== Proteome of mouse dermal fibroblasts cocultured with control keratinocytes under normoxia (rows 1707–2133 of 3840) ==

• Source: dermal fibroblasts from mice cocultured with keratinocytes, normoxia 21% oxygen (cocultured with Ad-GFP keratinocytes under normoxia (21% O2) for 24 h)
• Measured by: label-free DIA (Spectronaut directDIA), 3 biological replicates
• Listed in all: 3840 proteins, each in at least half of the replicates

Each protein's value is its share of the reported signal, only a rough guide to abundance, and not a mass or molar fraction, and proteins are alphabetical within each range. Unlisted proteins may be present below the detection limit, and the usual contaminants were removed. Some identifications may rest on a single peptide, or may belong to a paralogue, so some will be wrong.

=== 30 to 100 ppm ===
symbol,protein_name
Aak1,AP2-associated protein kinase 1
Abcd3,ATP-binding cassette sub-family D member 3
Abr,Active breakpoint cluster region-related protein
Acad8,"Isobutyryl-CoA dehydrogenase, mitochondrial"
Acad9,"Complex I assembly factor ACAD9, mitochondrial"
Acsf2,"Medium-chain acyl-CoA ligase ACSF2, mitochondrial"
Acsl4,Long-chain-fatty-acid--CoA ligase 4
Acyp1,Acylphosphatase-1
Adam9,Disintegrin and metalloproteinase domain-containing protein 9
Adamts5,A disintegrin and metalloproteinase with thrombospondin motifs 5
Ado,2-aminoethanethiol dioxygenase
Aebp1,Adipocyte enhancer-binding protein 1
Agk,"Acylglycerol kinase, mitochondrial"
Ago2,Protein argonaute-2
Aip,AH receptor-interacting protein
Aldh16a1,Aldehyde dehydrogenase family 16 member A1
Aldh1a1,Aldehyde dehydrogenase 1A1
Aldh1a7,"Aldehyde dehydrogenase, cytosolic 1"
Alg11,"GDP-Man:Man(3)GlcNAc(2)-PP-Dol alpha-1,2-mannosyltransferase"
Alg5,Dolichyl-phosphate beta-glucosyltransferase
Ankfy1,Rabankyrin-5
Anp32e,Acidic leucine-rich nuclear phosphoprotein 32 family member E
Anpep,Aminopeptidase N
Anxa8,Annexin A8
Ap1s1,AP-1 complex subunit sigma-1A
Ap3m1,AP-3 complex subunit mu-1
Apmap,Adipocyte plasma membrane-associated protein
App,Amyloid-beta precursor protein
Appl1,DCC-interacting protein 13-alpha
Arap1,"Arf-GAP with Rho-GAP domain, ANK repeat and PH domain-containing protein 1"
Arfgap2,ADP-ribosylation factor GTPase-activating protein 2
Arhgef12,Rho guanine nucleotide exchange factor 12
Arhgef17,Rho guanine nucleotide exchange factor 17
Arhgef2,Rho guanine nucleotide exchange factor 2
Arih1,E3 ubiquitin-protein ligase ARIH1
Arl2,ADP-ribosylation factor-like protein 2
Asl,Argininosuccinate lyase
Atp2b1,Plasma membrane calcium-transporting ATPase 1
Atp6v0a1,V-type proton ATPase 116 kDa subunit a 1
Atp6v0d1,V-type proton ATPase subunit d 1
Atp6v1c1,V-type proton ATPase subunit C 1
Atp6v1d,V-type proton ATPase subunit D
Bpgm,Bisphosphoglycerate mutase
Bphl,Serine hydrolase BPHL
Bpnt1,"3'(2'),5'-bisphosphate nucleotidase 1"
Brix1,Ribosome biogenesis protein BRX1 homolog
C1qtnf5,Complement C1q tumor necrosis factor-related protein 5
Cask,Peripheral plasma membrane protein CASK
Casp3,Caspase-3
Cbx1,Chromobox protein homolog 1
Ccar1,Cell division cycle and apoptosis regulator protein 1
Ccar2,Cell cycle and apoptosis regulator protein 2
Ccdc124,Coiled-coil domain-containing protein 124
Ccdc6,Coiled-coil domain-containing protein 6
Cd109,CD109 antigen
Cd47,Leukocyte surface antigen CD47
Cd9,CD9 antigen
Cdc42bpb,Serine/threonine-protein kinase MRCK beta
Cdk4,Cyclin-dependent kinase 4
Cdk5,Cyclin-dependent kinase 5
Celf1,CUGBP Elav-like family member 1
Cemip,Cell migration-inducing and hyaluronan-binding protein
Chmp1a,Charged multivesicular body protein 1a
Chmp2b,Charged multivesicular body protein 2b
Clint1,Clathrin interactor 1
Clip1,CAP-Gly domain-containing linker protein 1
Cmas,N-acylneuraminate cytidylyltransferase
Cnpy4,Protein canopy homolog 4
Coa3,"Cytochrome c oxidase assembly factor 3 homolog, mitochondrial"
Col4a1,Collagen alpha-1(IV) chain
Cops7a,COP9 signalosome complex subunit 7a
Cops8,COP9 signalosome complex subunit 8
Cox5b,"Cytochrome c oxidase subunit 5B, mitochondrial"
Cpped1,Serine/threonine-protein phosphatase CPPED1
Cpt1a,"Carnitine O-palmitoyltransferase 1, liver isoform"
Cpt2,"Carnitine O-palmitoyltransferase 2, mitochondrial"
Crkl,Crk-like protein
Cryz,Quinone oxidoreductase
Csk,Tyrosine-protein kinase CSK
Cstf2,Cleavage stimulation factor subunit 2
Cul4b,Cullin-4B
Cul5,Cullin-5
Cxcl14,C-X-C motif chemokine 14
Cyrib,CYFIP-related Rac1 interactor B
Dapk3,Death-associated protein kinase 3
Dcaf8,DDB1- and CUL4-associated factor 8
Dcun1d1,DCN1-like protein 1
Ddx46,Probable ATP-dependent RNA helicase DDX46
Degs1,Sphingolipid delta(4)-desaturase DES1
Dhcr7,7-dehydrocholesterol reductase
Dhfr,Dihydrofolate reductase
Dhrs7,Dehydrogenase/reductase SDR family member 7
Dhrs7b,Dehydrogenase/reductase SDR family member 7B
Dnajc8,DnaJ homolog subfamily C member 8
Dpagt1,UDP-N-acetylglucosamine--dolichyl-phosphate N-acetylglucosaminephosphotransferase
Dpm1,Dolichol-phosphate mannosyltransferase subunit 1
Dpp7,Dipeptidyl peptidase 2
Drg2,Developmentally-regulated GTP-binding protein 2
Dynlt1,Dynein light chain Tctex-type 1
Ece1,Endothelin-converting enzyme 1
Eci1,"Enoyl-CoA delta isomerase 1, mitochondrial"
Ecpas,Proteasome adapter and scaffold protein ECM29
Edc4,Enhancer of mRNA-decapping protein 4
Edf1,Endothelial differentiation-related factor 1
Eef1akmt1,EEF1A lysine methyltransferase 1
Ehd4,EH domain-containing protein 4
Eif2b2,Translation initiation factor eIF2B subunit beta
Eif2b5,Translation initiation factor eIF2B subunit epsilon
Eif4a2,Eukaryotic initiation factor 4A-II
Elmo2,Engulfment and cell motility protein 2
Emb,Embigin
Emc10,ER membrane protein complex subunit 10
Emc4,ER membrane protein complex subunit 4
Emc7,Endoplasmic reticulum membrane protein complex subunit 7
Eogt,EGF domain-specific O-linked N-acetylglucosamine transferase
Ephb2,Ephrin type-B receptor 2
Ermp1,Endoplasmic reticulum metallopeptidase 1
Ezr,Ezrin
F2r,Proteinase-activated receptor 1
F3,Tissue factor
Fads1,Acyl-CoA (8-3)-desaturase
Fam98b,Protein FAM98B
Fblim1,Filamin-binding LIM protein 1
Fdft1,Squalene synthase
Fkbp8,Peptidyl-prolyl cis-trans isomerase FKBP8
Focad,Focadhesin
Fxr2,RNA-binding protein FXR2
Fzd7,Frizzled-7
Galnt2,Polypeptide N-acetylgalactosaminyltransferase 2
Gatd3,"Glutamine amidotransferase-like class 1 domain-containing protein 3, mitochondrial"
Gbp2,Guanylate-binding protein 2
Gclc,Glutamate--cysteine ligase catalytic subunit
Gja1,Gap junction alpha-1 protein
Gltp,Glycolipid transfer protein
Gm2a,Ganglioside GM2 activator
Gmpr2,GMP reductase 2
Gna11,Guanine nucleotide-binding protein subunit alpha-11
Gna13,Guanine nucleotide-binding protein subunit alpha-13
Gnb4,Guanine nucleotide-binding protein subunit beta-4
Gnpda2,Glucosamine-6-phosphate deaminase 2
Golga2,Golgin subfamily A member 2
Golim4,Golgi integral membrane protein 4
Gpd2,"Glycerol-3-phosphate dehydrogenase, mitochondrial"
Grn,Progranulin
Gtf2e2,General transcription factor IIE subunit 2
Gtf2i,General transcription factor II-I
Gyg1,Glycogenin-1
H2ac21,Histone H2A type 2-B
Hccs,Holocytochrome c-type synthase
Hdac1,Histone deacetylase 1
Hdhd2,Haloacid dehalogenase-like hydrolase domain-containing protein 2
Hebp1,Heme-binding protein 1
Hk2,Hexokinase-2
Hmgn2,Non-histone chromosomal protein HMG-17
Hmgn5,High mobility group nucleosome-binding domain-containing protein 5
Hmox2,Heme oxygenase 2
Hnrnpdl,Heterogeneous nuclear ribonucleoprotein D-like
Hook3,Protein Hook homolog 3
Hpcal1,Hippocalcin-like protein 1
Hsd17b11,Estradiol 17-beta-dehydrogenase 11
Htra2,"Serine protease HTRA2, mitochondrial"
Iap,IgE-binding protein
Ifi202,Interferon-activable protein 202
Ifi211,Interferon-activable protein 211
Ipo4,Importin-4
Isoc2a,Isochorismatase domain-containing protein 2A
Itga8,Integrin alpha-8
Itgb3,Integrin beta-3
Itm2b,Integral membrane protein 2B
Jak1,Tyrosine-protein kinase JAK1
Kct2,Keratinocyte-associated transmembrane protein 2
Kdsr,3-ketodihydrosphingosine reductase
Kgd4,Alpha-ketoglutarate dehydrogenase component 4
Klc1,Kinesin light chain 1
Klc2,Kinesin light chain 2
Kpna6,Importin subunit alpha-7
Lamb1,Laminin subunit beta-1
Lamc1,Laminin subunit gamma-1
Lamtor1,Ragulator complex protein LAMTOR1
Lamtor3,Ragulator complex protein LAMTOR3
Larp4b,La-related protein 4B
Ldhb,L-lactate dehydrogenase B chain
Letm1,Mitochondrial proton/calcium exchanger protein
Lgalsl,Galectin-related protein
Lin7c,Protein lin-7 homolog C
Lmcd1,LIM and cysteine-rich domains protein 1
Lnpk,Endoplasmic reticulum junction formation protein lunapark
Lpcat3,Lysophospholipid acyltransferase 5
Lrrc32,Transforming growth factor beta activator LRRC32
Lrrc47,Leucine-rich repeat-containing protein 47
Lsm12,Protein LSM12
Lsm14a,Protein LSM14 homolog A
Lsm2,U6 snRNA-associated Sm-like protein LSm2
Ltbp2,Latent-transforming growth factor beta-binding protein 2
Luzp1,Leucine zipper protein 1
Lypla2,Acyl-protein thioesterase 2
Macroh2a2,Core histone macro-H2A.2
Mad2l1,Mitotic spindle assembly checkpoint protein MAD2A
Maged1,Melanoma-associated antigen D1
Man2b2,Epididymis-specific alpha-mannosidase
Map1a,Microtubule-associated protein 1A
Map2k3,Dual specificity mitogen-activated protein kinase kinase 3
Map3k20,Mitogen-activated protein kinase kinase kinase 20
Map4k4,Mitogen-activated protein kinase kinase kinase kinase 4
Mapk14,Mitogen-activated protein kinase 14
Mavs,Mitochondrial antiviral-signaling protein
Mcm3,DNA replication licensing factor MCM3
Mcm6,DNA replication licensing factor MCM6
Mcm7,DNA replication licensing factor MCM7
Me2,"NAD-dependent malic enzyme, mitochondrial"
Mpc2,Mitochondrial pyruvate carrier 2
Mpdu1,Mannose-P-dolichol utilization defect 1 protein
Mpst,3-mercaptopyruvate sulfurtransferase
Mri1,Methylthioribose-1-phosphate isomerase
Mrps14,Small ribosomal subunit protein uS14m
Mrto4,mRNA turnover protein 4 homolog
Msmo1,Methylsterol monooxygenase 1
Mt-Cyb,Cytochrome b
Mta2,Metastasis-associated protein MTA2
Mtch1,Mitochondrial carrier homolog 1
Mtnd1,NADH-ubiquinone oxidoreductase chain 1
Mtnd5,NADH-ubiquinone oxidoreductase chain 5
Mustn1,Musculoskeletal embryonic nuclear protein 1
Myo18a,Unconventional myosin-XVIIIa
Nck1,SH2/SH3 adapter protein Nck1
Ndrg2,Protein NDRG2
Ndufa11,NADH dehydrogenase [ubiquinone] 1 alpha subcomplex subunit 11
Ndufa5,NADH dehydrogenase [ubiquinone] 1 alpha subcomplex subunit 5
Ndufb11,"NADH dehydrogenase [ubiquinone] 1 beta subcomplex subunit 11, mitochondrial"
Ndufb5,"NADH dehydrogenase [ubiquinone] 1 beta subcomplex subunit 5, mitochondrial"
Ndufb7,NADH dehydrogenase [ubiquinone] 1 beta subcomplex subunit 7
Ndufc2,NADH dehydrogenase [ubiquinone] 1 subunit C2
Ndufs6,"NADH dehydrogenase [ubiquinone] iron-sulfur protein 6, mitochondrial"
Nes,Nestin
Nfix,Nuclear factor 1 X-type
Nid2,Nidogen-2
Nop10,H/ACA ribonucleoprotein complex subunit 3
Nop2,28S rRNA (cytosine-C(5))-methyltransferase
Nploc4,Nuclear protein localization protein 4 homolog
Nqo1,NAD(P)H dehydrogenase [quinone] 1
Nrdc,Nardilysin
Nrp2,Neuropilin-2
Ntmt1,N-terminal Xaa-Pro-Lys N-methyltransferase 1
Nucb1,Nucleobindin-1
Nucb2,Nucleobindin-2
Nudt5,ADP-sugar pyrophosphatase
Nufip2,FMR1-interacting protein NUFIP2
Numbl,Numb-like protein
Nup214,Nuclear pore complex protein Nup214
Nup35,Nucleoporin NUP35
Nup98,Nuclear pore complex protein Nup98-Nup96
Osbpl9,Oxysterol-binding protein-related protein 9
Pafah1b3,Platelet-activating factor acetylhydrolase IB subunit alpha1
Paip1,Polyadenylate-binding protein-interacting protein 1
Pak1,Serine/threonine-protein kinase PAK 1
Parp12,Protein mono-ADP-ribosyltransferase PARP12
Pbdc1,Protein PBDC1
Pcdha4/Pcdhga4,Protocadherin alpha-4
Pcmt1,Protein-L-isoaspartate(D-aspartate) O-methyltransferase
Pcyox1,Prenylcysteine oxidase 1
Pcyt1a,Choline-phosphate cytidylyltransferase A
Pdap1,28 kDa heat- and acid-stable phosphoprotein
Pdcd10,Programmed cell death protein 10
Pdcd5,Programmed cell death protein 5
Pdcl3,Phosducin-like protein 3
Pef1,Peflin
Pgm2,Phosphopentomutase
Pgp,Glycerol-3-phosphate phosphatase
Phlda3,Pleckstrin homology-like domain family A member 3
Phldb2,Pleckstrin homology-like domain family B member 2
Phpt1,14 kDa phosphohistidine phosphatase
Pin1,Peptidyl-prolyl cis-trans isomerase NIMA-interacting 1
Pin4,Peptidyl-prolyl cis-trans isomerase NIMA-interacting 4
Pla2g15,Lysosomal phospholipase A and acyltransferase
Pla2g4a,Cytosolic phospholipase A2
Plbd2,Putative phospholipase B-like 2
Plcd1,"1-phosphatidylinositol 4,5-bisphosphate phosphodiesterase delta-1"
Plgrkt,Plasminogen receptor (KT)
Plod2,"Procollagen-lysine,2-oxoglutarate 5-dioxygenase 2"
Plpbp,Pyridoxal phosphate homeostasis protein
Pmpca,Mitochondrial-processing peptidase subunit alpha
Pnn,Pinin
Pofut2,GDP-fucose protein O-fucosyltransferase 2
Poglut2,Protein O-glucosyltransferase 2
Pon2,Serum paraoxonase/arylesterase 2
Ppfibp1,Liprin-beta-1
Ppm1a,Protein phosphatase 1A
Ppp1r14b,Protein phosphatase 1 regulatory subunit 14B
Ppp3ca,Protein phosphatase 3 catalytic subunit alpha
Ppp6c,Serine/threonine-protein phosphatase 6 catalytic subunit
Ppt1,Palmitoyl-protein thioesterase 1
Prkaa1,5'-AMP-activated protein kinase catalytic subunit alpha-1
Prkacb,cAMP-dependent protein kinase catalytic subunit beta
Prkar2a,cAMP-dependent protein kinase type II-alpha regulatory subunit
Prpf40a,Pre-mRNA-processing factor 40 homolog A
Prpsap1,Phosphoribosyl pyrophosphate synthase-associated protein 1
Prrx1,Paired mesoderm homeobox protein 1
Psen1,Presenilin-1
Psip1,PC4 and SFRS1-interacting protein
Psme3,Proteasome activator complex subunit 3
Pten,"Phosphatidylinositol 3,4,5-trisphosphate 3-phosphatase and dual-specificity protein phosphatase PTEN"
Ptpn23,Tyrosine-protein phosphatase non-receptor type 23
Ptx3,Pentraxin-related protein PTX3
Pycr3,Pyrroline-5-carboxylate reductase 3
Pym1,Partner of Y14 and mago
Q91V76,Ester hydrolase C11orf54 homolog
Rab23,Ras-related protein Rab-23
Rab34,Ras-related protein Rab-34
Rab35,Ras-related protein Rab-35
Rab5if,GEL complex subunit OPTI
Rab9a,Ras-related protein Rab-9A
Rae1,mRNA export factor
Rai14,Ankycorbin
Rasa3,Ras GTPase-activating protein 3
Rbm25,RNA-binding protein 25
Rbms2,"RNA-binding motif, single-stranded-interacting protein 2"
Rbp1,Retinol-binding protein 1
Rdh14,Retinol dehydrogenase 14
Rheb,GTP-binding protein Rheb
Rhob,Rho-related GTP-binding protein RhoB
Rigi,Antiviral innate immune response receptor RIG-I
Rnaset2a/Rnaset2b,Ribonuclease T2-A
Romo1,Reactive oxygen species modulator 1
Rps6ka3,Ribosomal protein S6 kinase alpha-3
Rragc,Ras-related GTP-binding protein C
Rrm1,Ribonucleoside-diphosphate reductase large subunit
Rrp12,RRP12-like protein
Safb,Scaffold attachment factor B1
Samm50,Sorting and assembly machinery component 50 homolog
Sap18,Histone deacetylase complex subunit SAP18
Scrn1,Secernin-1
Sdcbp,Syntenin-1
Sdf2l1,Stromal cell-derived factor 2-like protein 1
Sec24a,Protein transport protein Sec24A
Sephs1,"Selenide, water dikinase 1"
Septin5,Septin-5
Serpinb2,"Plasminogen activator inhibitor 2, macrophage"
Serpine1,Plasminogen activator inhibitor 1
Sf3b6,Splicing factor 3B subunit 6
Sh3kbp1,SH3 domain-containing kinase-binding protein 1
Slc12a4,Solute carrier family 12 member 4
Slc25a10,Mitochondrial dicarboxylate carrier
Slc25a20,Mitochondrial carnitine/acylcarnitine carrier protein
Slc35b2,Adenosine 3'-phospho 5'-phosphosulfate transporter 1
Slc44a2,Choline transporter-like protein 2
Smad2/Smad3/Smad9,Mothers against decapentaplegic homolog 2
Smarca4,SWI/SNF-related matrix-associated actin-dependent regulator of chromatin subfamily A member 4
Smarce1,SWI/SNF-related matrix-associated actin-dependent regulator of chromatin subfamily E member 1
Smc1a,Structural maintenance of chromosomes protein 1A
Sntb2,Beta-2-syntrophin
Snx5,Sorting nexin-5
Soat1,Sterol O-acyltransferase 1
Sorbs3,Vinexin
Spag9,C-Jun-amino-terminal kinase-interacting protein 4
Spart,Spartin
Sqstm1,Sequestosome-1
Src,Proto-oncogene tyrosine-protein kinase Src
Srp68,Signal recognition particle subunit SRP68
Srrm1,Serine/arginine repetitive matrix protein 1
Sting1,Stimulator of interferon genes protein
Stk24,Serine/threonine-protein kinase 24
Ston1,Stonin-1
Strn3,Striatin-3
Stt3b,Dolichyl-diphosphooligosaccharide--protein glycosyltransferase subunit STT3B
Stub1,E3 ubiquitin-protein ligase CHIP
Stx7,Syntaxin-7
Supt4h1a/Supt4h1b,Transcription elongation factor SPT4-A
Supt5h,Transcription elongation factor SPT5
Tbcd,Tubulin-specific chaperone D
Tcerg1,Transcription elongation regulator 1
Tesc,Calcineurin B homologous protein 3
Thpo,Thrombopoietin
Timm50,Mitochondrial import inner membrane translocase subunit TIM50
Timp3,Metalloproteinase inhibitor 3
Tlcd2,TLC domain-containing protein 2
Tmed1,Transmembrane emp24 domain-containing protein 1
Tmem106b,Transmembrane protein 106B
Tmem126a,Transmembrane protein 126A
Tmem165,Putative divalent cation/proton antiporter TMEM165
Tmem19,Transmembrane protein 19
Tmem205,Transmembrane protein 205
Tmem41b,Transmembrane protein 41B
Tmsb10,Thymosin beta-10
Tmtc3,Protein O-mannosyl-transferase TMTC3
Tollip,Toll-interacting protein
Tom1,Target of Myb1 membrane trafficking protein
Tomm34,Mitochondrial import receptor subunit TOM34
Tor1b,Torsin-1B
Tor3a,Torsin-3A
Trappc3,Trafficking protein particle complex subunit 3
Trappc6b,Trafficking protein particle complex subunit 6B
Trim3,Tripartite motif-containing protein 3
Tsg101,Tumor susceptibility gene 101 protein
Tsnax,Translin-associated protein X
Tspan4,Tetraspanin-4
Uba5,Ubiquitin-like modifier-activating enzyme 5
Ubap2,Ubiquitin-associated protein 2
Ube2e1/Ube2e3/Ube2e2,Ubiquitin-conjugating enzyme E2 E1
Ube2j1,Ubiquitin-conjugating enzyme E2 J1
Ube3a,Ubiquitin-protein ligase E3A
Ubfd1,Ubiquitin domain-containing protein UBFD1
Ublcp1,Ubiquitin-like domain-containing CTD phosphatase 1
Ubtf,Nucleolar transcription factor 1
Ufsp2,Ufm1-specific protease 2
Unc45a,Protein unc-45 homolog A
Uqcr11,Cytochrome b-c1 complex subunit 10
Usp15,Ubiquitin carboxyl-terminal hydrolase 15
Vamp8,Vesicle-associated membrane protein 8
Vbp1,Prefoldin subunit 3
Vkorc1l1,Vitamin K epoxide reductase complex subunit 1-like protein 1
Vmp1,Vacuole membrane protein 1
Vps45,Vacuolar protein sorting-associated protein 45
Vrk1,Serine/threonine-protein kinase VRK1
Vta1,Vacuolar protein sorting-associated protein VTA1 homolog
Vti1b,Vesicle transport through interaction with t-SNAREs homolog 1B
Wasf2,Actin-binding protein WASF2
Wbp11,WW domain-binding protein 11
Wdr18,WD repeat-containing protein 18
Wipf1,WAS/WASL-interacting protein family member 1
Wipi1,WD repeat domain phosphoinositide-interacting protein 1
Xpo7,Exportin-7
Xrcc1,DNA repair protein XRCC1
Yes1,Tyrosine-protein kinase Yes
Yif1a,Protein YIF1A
Zc2hc1a,Zinc finger C2HC domain-containing protein 1A
Zcchc24,Zinc finger CCHC domain-containing protein 24
Znfx1,NFX1-type zinc finger-containing protein 1